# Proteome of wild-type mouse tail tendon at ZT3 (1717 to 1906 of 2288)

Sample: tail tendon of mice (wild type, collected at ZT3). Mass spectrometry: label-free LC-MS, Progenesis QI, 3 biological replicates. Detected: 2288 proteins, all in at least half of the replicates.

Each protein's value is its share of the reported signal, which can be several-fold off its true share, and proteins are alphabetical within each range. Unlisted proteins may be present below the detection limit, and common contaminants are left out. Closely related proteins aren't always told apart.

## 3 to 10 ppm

| gene | protein name |
| --- | --- |
| Abi1 | Abl interactor 1 |
| Acads | Short-chain specific acyl-CoA dehydrogenase, mitochondrial |
| Acbd3 | Acyl-Coenzyme A binding domain containing 3, isoform CRA_b |
| Acp2 | Putative uncharacterized protein |
| Ahsa1 | Activator of 90 kDa heat shock protein ATPase homolog 1 |
| Aip | AH receptor-interacting protein |
| Aldh1l1 | Cytosolic 10-formyltetrahydrofolate dehydrogenase |
| Aldh3a2 | Aldehyde dehydrogenase |
| Ampd1 | AMP deaminase 1 |
| Ap3b1 | AP-3 complex subunit beta-1 |
| Appl1 | DCC-interacting protein 13-alpha |
| Arl6ip5 | PRA1 family protein 3 |
| Aspa | Aspartoacylase |
| Atp5o | ATP synthase subunit O, mitochondrial |
| B2m | Beta-2-microglobulin |
| Basp1 | Brain acid soluble protein 1 |
| Bcas1 | Breast carcinoma-amplified sequence 1 homolog |
| Bin1 | Bin1 protein |
| Bphl | Serine hydrolase BPHL |
| Bpnt1 | 3'(2'),5'-bisphosphate nucleotidase 1 |
| C1qb | Complement C1q subcomponent subunit B |
| C1qtnf3 | Complement C1q tumor necrosis factor-related protein 3 |
| Cadm3 | Cell adhesion molecule 3 |
| Capn5 | Putative uncharacterized protein |
| Capn8 | Calpain-8 |
| Capns2 | Calpain small subunit 2 |
| Cbr1 | Carbonyl reductase [NADPH] 1 |
| Cd7 | Cd7 protein |
| Cdk5rap2 | CDK5 regulatory subunit-associated protein 2 |
| Clip1 | CAP-Gly domain-containing linker protein 1 |
| Clpp | ATP-dependent Clp protease proteolytic subunit, mitochondrial |
| Cma1 | Chymase |
| Cops3 | COP9 signalosome complex subunit 3 |
| Cpn1 | Carboxypeptidase N catalytic chain |
| Cpq | Carboxypeptidase Q |
| Csrp2 | Cysteine and glycine-rich protein 2 |
| Cstf2t | Cleavage stimulation factor subunit 2 tau variant |
| Cycs | Cytochrome c, somatic |
| Cyp2d22 | Cytochrome P450 CYP2D22 |
| Dazap1 | DAZ-associated protein 1 |
| Dcx | Neuronal migration protein doublecortin |
| Ddx21 | Putative uncharacterized protein |
| Dhx15 | DEAH (Asp-Glu-Ala-His) box polypeptide 15, isoform CRA_a |
| Dnajb4 | DnaJ homolog subfamily B member 4 |
| Dpt | Dermatopontin |
| Drg1 | Developmentally-regulated GTP-binding protein 1 |
| Dync1i2 | Cytoplasmic dynein 1 intermediate chain 2 |
| Dync1li1 | Cytoplasmic dynein 1 light intermediate chain 1 |
| Ece2 | Endothelin-converting enzyme 2 |
| Ech1 | Delta(3,5)-Delta(2,4)-dienoyl-CoA isomerase, mitochondrial |
| Eif3k | Eukaryotic translation initiation factor 3 subunit K |
| Eif3l | Eukaryotic translation initiation factor 3 subunit L |
| Elmsan1 | ELM2 and SANT domain-containing protein 1 |
| Emc7 | Endoplasmic reticulum membrane protein complex subunit 7 |
| Ergic1 | Endoplasmic reticulum-Golgi intermediate compartment protein 1 |
| Erp29 | Endoplasmic reticulum resident protein 29 |
| Ethe1 | Persulfide dioxygenase ETHE1, mitochondrial |
| FAM120A | Constitutive coactivator of PPAR-gamma-like protein 1 |
| Fam129b | Niban-like protein 1 |
| Fam149a | Protein FAM149A |
| Fam3c | DNA segment, Chr 6, Wayne State University 176, expressed, isoform CRA_a |
| Fam98b | Protein FAM98B |
| Fkbp7 | FK506 binding protein 7 |
| Fndc3b | Fibronectin type III domain-containing protein 3B |
| Fubp1 | Far upstream element-binding protein 1 |
| Ganab | Neutral alpha-glucosidase AB |
| Gm20503 | Guanine nucleotide-binding protein subunit gamma |
| Gmppb | Mannose-1-phosphate guanylyltransferase catalytic subunit beta |
| Gna14 | Guanine nucleotide-binding protein subunit alpha-14 |
| Golga5 | Golgin subfamily A member 5 |
| Gsr | Glutathione reductase, mitochondrial |
| Hdgfl3 | Hepatoma-derived growth factor-related protein 3 |
| Hibadh | 3-hydroxyisobutyrate dehydrogenase, mitochondrial |
| Hist1h2bp | Putative uncharacterized protein |
| Hpse2 | Inactive heparanase-2 |
| Hsd17b2 | Estradiol 17-beta-dehydrogenase 2 |
| Ifi211 | Interferon-activable protein 211 |
| Igfbp6 | Insulin-like growth factor-binding protein 6 |
| Igfbp7 | Insulin-like growth factor-binding protein 7 |
| Igkv5-39 | Protein Igkv5-39 |
| Ilf3 | Interleukin enhancer-binding factor 3 |
| Ippk | Inositol-pentakisphosphate 2-kinase |
| Itgam | Integrin alpha-M |
| Itgb7 | Integrin beta-7 |
| Itpa | Inosine triphosphate pyrophosphatase |
| Khdrbs1 | KH domain-containing, RNA-binding, signal transduction-associated protein 1 |
| Lmbrd1 | Lysosomal cobalamin transport escort protein LMBD1 |
| Loxl2 | Lysyl oxidase homolog 2 |
| Lxn | Latexin |
| M6pr | Cation-dependent mannose-6-phosphate receptor |
| Man2a1 | Alpha-mannosidase 2 |
| Map2k1 | Dual specificity mitogen-activated protein kinase kinase 1 |
| Mapre2 | Microtubule-associated protein RP/EB family member 2 |
| Mars1 | Methionine--tRNA ligase, cytoplasmic |
| Mbl1 | Mannose-binding protein A |
| Mcu | Calcium uniporter protein, mitochondrial |
| Mecp2 | Methyl-CpG-binding protein 2 |
| Mlec | Malectin |
| Mmp3 | Stromelysin-1 |
| Mtch2 | Mtch2 protein |
| Myg1 | MYG1 exonuclease |
| Myl2 | Myosin regulatory light chain 2, ventricular/cardiac muscle isoform |
| Myl4 | Myosin light chain 4 |
| Myot | Myotilin |
| Mypn | Myopalladin |
| Nap1l4 | Nucleosome assembly protein 1-like 4 |
| Napa | Alpha-soluble NSF attachment protein |
| Ndufa10 | NADH dehydrogenase [ubiquinone] 1 alpha subcomplex subunit 10, mitochondrial |
| Ndufa13 | NADH dehydrogenase [ubiquinone] 1 alpha subcomplex subunit 13 |
| Ndufa9 | NADH dehydrogenase [ubiquinone] 1 alpha subcomplex subunit 9, mitochondrial |
| Ndufb10 | NADH dehydrogenase [ubiquinone] 1 beta subcomplex subunit 10 |
| Ndufb7 | NADH dehydrogenase [ubiquinone] 1 beta subcomplex subunit 7 |
| Ndufb8 | NADH dehydrogenase [ubiquinone] 1 beta subcomplex subunit 8, mitochondrial |
| Ndufs6 | NADH dehydrogenase [ubiquinone] iron-sulfur protein 6, mitochondrial |
| Notch2 | Neurogenic locus notch homolog protein 2 |
| Npl | N-acetylneuraminate lyase |
| Nrp2 | Neuropilin-2 |
| Ola1 | Obg-like ATPase 1 |
| P01667 | Ig kappa chain V-III region PC 6308 |
| Pabpc6 | Polyadenylate-binding protein |
| Pccb | Propionyl-CoA carboxylase beta chain, mitochondrial |
| Pfdn1 | Prefoldin subunit 1 |
| Pfdn6 | Prefoldin subunit 6 |
| Pfkm | ATP-dependent 6-phosphofructokinase, muscle type |
| Pgrmc2 | Membrane-associated progesterone receptor component 2 |
| Pip4k2a | Putative uncharacterized protein |
| Plekho2 | Pleckstrin homology domain-containing family O member 2 |
| Plin3 | Perilipin-3 |
| Plxdc2 | Plexin domain-containing protein 2 |
| Pmm2 | Phosphomannomutase 2 |
| Pnp2 | Purine nucleoside phosphorylase |
| Podn | Podocan |
| Ppfibp2 | Liprin-beta-2 |
| Ppp4c | Serine/threonine-protein phosphatase |
| Prnp | Major prion protein |
| Prpsap1 | Phosphoribosyl pyrophosphate synthase-associated protein 1 |
| Prrc1 | Protein PRRC1 |
| Psma2 | Proteasome subunit alpha type |
| Psmb5 | Proteasome subunit beta type-5 |
| Psmd12 | Putative uncharacterized protein |
| Psme3 | Proteasome activator complex subunit 3 |
| Ptn | Pleiotrophin |
| Pxdn | Peroxidasin homolog |
| Rab21 | RAB21, member RAS oncogene family |
| Rala | Ras-related protein Ral-A |
| Ralb | Ras-related protein Ral-B |
| Rbfox3 | RNA binding protein fox-1 homolog 3 |
| Rbm39 | Rbm39 protein |
| Reep5 | Receptor expression-enhancing protein |
| Rexo2 | Oligoribonuclease, mitochondrial |
| Rplp1 | Large ribosomal subunit protein P1 |
| Rps23 | Putative uncharacterized protein |
| Rps6ka4 | Ribosomal protein S6 kinase alpha-4 |
| Ruvbl2 | RuvB-like 2 |
| Sdf2l1 | Stromal cell-derived factor 2-like protein 1 |
| Sec11a | Signal peptidase complex catalytic subunit SEC11 |
| Sec63 | Sec63 protein |
| Serpinf2 | Alpha-2-antiplasmin |
| Sh3bgrl3 | SH3 domain-binding glutamic acid-rich-like protein 3 |
| Sh3pxd2b | SH3 and PX domain-containing protein 2B |
| Slc25a1 | Tricarboxylate transport protein, mitochondrial |
| Slc25a11 | Mitochondrial 2-oxoglutarate/malate carrier protein |
| Snw1 | SNW domain-containing protein 1 |
| Srl | Sarcalumenin |
| Ssr4 | Translocon-associated protein subunit delta |
| Ssrp1 | FACT complex subunit SSRP1 |
| St13 | Putative uncharacterized protein |
| Stx18 | Syntaxin-18 |
| Stx4 | Syntaxin-4 |
| Sub1 | Activated RNA polymerase II transcriptional coactivator p15 |
| Svep1 | Sushi, von Willebrand factor type A, EGF and pentraxin domain-containing protein 1 |
| Tbc1d2b | TBC1 domain family member 2B |
| Tcea1 | Transcription elongation factor A protein 1 |
| Timm13 | Mitochondrial import inner membrane translocase subunit Tim13 |
| Tm9sf2 | Putative uncharacterized protein |
| Tomm6 | Mitochondrial import receptor subunit TOM6 homolog |
| Tor1aip1 | Torsin-1A-interacting protein 1 |
| Twf2 | Twinfilin-2 |
| VH7183-DSP2-JH3-CH1 | VH7183-DSP2-JH3-CH1 protein |
| Vkorc1 | Vitamin K epoxide reductase complex subunit 1 |
| Vps26a | Vacuolar protein sorting-associated protein 26A |
| Vwa1 | von Willebrand factor A domain-containing protein 1 |
| Wdr11 | Bromodomain and WD repeat domain containing 2, isoform CRA_a |
| Wdr26 | WD repeat-containing protein 26 |
| Xpo1 | Exportin-1 |
| Xrn2 | 5'-3' exoribonuclease 2 |
| Ybx2 | Y-box-binding protein 2 |
| Ykt6 | Synaptobrevin homolog YKT6 |
| Zbed5 | SCAN domain containing 3 |
| Zfat | Zinc finger protein ZFAT |